## Escherichia coli garD – Galactarate dehydratase (L-threo-forming)

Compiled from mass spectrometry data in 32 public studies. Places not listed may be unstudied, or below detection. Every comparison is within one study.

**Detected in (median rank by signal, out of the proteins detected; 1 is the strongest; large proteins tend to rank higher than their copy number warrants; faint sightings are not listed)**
cultured cells	rank 1000 of 2100 (24 studies, middle half 900 to 1200)
biofilm	rank 1300 of 2100 (2 studies, 1100 to 1500)
cultured cells (Escherichia coli with Escherichia virus T7)	rank 1700 of 2700 (1 study)

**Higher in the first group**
ssrA deletion vs wild type, both with pMW118 vector [Escherichia coli BW25113 cultures carrying the pMW118 vector]: 1.9x (n=3)
periplasmic hGH production (PhoA signal peptide) vs empty vector [Escherichia coli W3110 Δrha cells carrying a rhamnose-inducible expression vector, grown in LB]: quantified only in PhoA-hGH (n=3)
fur ryhB double deletion vs wild type, anaerobic growth [Escherichia coli K-12 MG1655 cells grown in MOPS glucose minimal medium]: 2.6x (n=3)
5x rnpA49 amplification vs rnpA49 parent, both at 40 C [Escherichia coli K-12 MG1655 cultures]: 1.9x (n=2)

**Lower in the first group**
CP4-57 prophage deletion vs wild type, mid-log in LB [Escherichia coli MG1655 cultures]: 5.8x (n=3)
aerobic vs anaerobic growth, wild type [uropathogenic Escherichia coli CFT073 cells grown in MOPS glucose minimal medium]: 6.5x (n=3)
aerobic vs anaerobic growth, wild type [Escherichia coli K-12 MG1655 cells grown in MOPS glucose minimal medium]: 5.5x (n=3)
90 min outgrowth vs stationary phase (0 min) [Escherichia coli K-12 cells growing in LB]: 8.1x (n=2)
nitroxoline-resistant mutant M1 vs wild type [Escherichia coli ATCC 25922 grown to early stationary phase in Mueller-Hinton broth]: 2x (n=4)
nitroxoline-resistant mutant M7 vs wild type [Escherichia coli ATCC 25922 grown to early stationary phase in Mueller-Hinton broth]: 2.1x (n=4)
nitroxoline-resistant mutant M10 vs wild type [Escherichia coli ATCC 25922 grown to early stationary phase in Mueller-Hinton broth]: 1.9x (n=4)
lon E240K suppressor vs rnpA49 parent, both at 30 C [Escherichia coli K-12 MG1655 cultures]: 2.1x (n=2)

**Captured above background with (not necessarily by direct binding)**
probe A-PM-P2 50 µM vs DMSO [probe-labelled Escherichia coli K-12 cells, avidin pull-down]: 2.1x (n=4)